== Mus musculus F7, Coagulation factor VII ==

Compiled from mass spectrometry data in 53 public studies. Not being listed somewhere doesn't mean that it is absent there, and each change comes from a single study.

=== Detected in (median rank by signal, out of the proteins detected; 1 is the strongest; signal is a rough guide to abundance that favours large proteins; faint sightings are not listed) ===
  synovial fluid; rank 300 of 2000 (1 study)
  blood serum; rank 260 of 950 (2 studies, 250 to 270)
  blood plasma; rank 240 of 630 (14 studies, middle half 210 to 320)
  blood plasma (Mus musculus with Candida albicans); rank 200 of 300 (1 study)
  bronchoalveolar lavage fluid; rank 620 of 1900 (2 studies, 360 to 880)
  RAW264.7 cells; rank 1600 of 2800 (1 study)
  immortalized bone marrow-derived macrophages; rank 3300 of 6300 (1 study)
  liver; rank 4100 of 6400 (14 studies, middle half 3200 to 4600)
  hepatocytes; rank 4500 of 7700 (2 studies, 4400 to 4500)
  lung; rank 6200 of 9400 (2 studies, 6100 to 6300)
  glomeruli; rank 6800 of 9700 (1 study)

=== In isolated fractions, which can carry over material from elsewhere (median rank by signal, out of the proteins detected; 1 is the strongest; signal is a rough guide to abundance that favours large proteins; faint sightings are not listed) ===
  blood serum, VLDL; rank 120 of 960 (1 study)
  blood serum, glycoprotein enrichment; rank 100 of 600 (1 study)
  blood serum, depleted of abundant proteins; rank 300 of 1700 (2 studies, 110 to 500)

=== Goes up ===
  Candida albicans infection vs naive, in TCRα-deficient mice, in blood plasma of TCRα-deficient mice: 2.3x (n=6)
  yeast infection (72 h) vs naive, in TCRα-knockout mice, in blood plasma of 8-week-old TCRα-knockout mice: 2.3x (n=6)
  Compound 27 Elovl1 inhibitor (5 days) vs vehicle, in cytoplasmic fraction of bone marrow cells from INR leukemic mice co-cultured with bone marrow endothelial cells: 1.9x (n=3)
  microgravity vs artificial 1 g, both during spaceflight, in femoral diaphysis of C57BL/6J mice flown on the International Space Station: 5.3x (n=5)
  DEN-induced tumor vs saline-treated liver, in mitochondria isolated from liver of adult C3H/HeJ mice: 14x (n=8)
  DEN-induced tumor vs nontumor tissue of DEN-treated mice, in mitochondria isolated from liver of adult C3H/HeJ mice: 1.6x (n=9)
  LPS (100 ng/ml, 24 h) vs untrained, in macrophages differentiated in culture from mouse Hoxb8 progenitors with M-CSF: 1.7x (n=4)
  proximal tubule megalin deletion vs Cre-negative control, before cardiac arrest and CPR, in 24 h urine collections from adult LRP2(fl/fl);apoE-Cre mice: 34x (n=2)

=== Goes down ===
  CCl4 vs olive oil control, in liver of male C57BL/6 mice: 1.4x (n=3)
  hepatocyte Tsc1 knockout with RagA GTP vs wild type, in livers of adult female mice after 24 h fasting: 1.4x (n=4)
  liver-specific Lonp1 knockout vs wild type, in liver of mice: 2.4x (n=3)
  cold (5 °C) vs thermoneutral (30 °C), 3 weeks, in liver of male C57BL/6J mice: 1.5x (n=8)
  hepatocyte-specific Atg7 knockout vs control, in cytoplasmic fraction of livers from 3-month-old C57BL/6 mice: 2.2x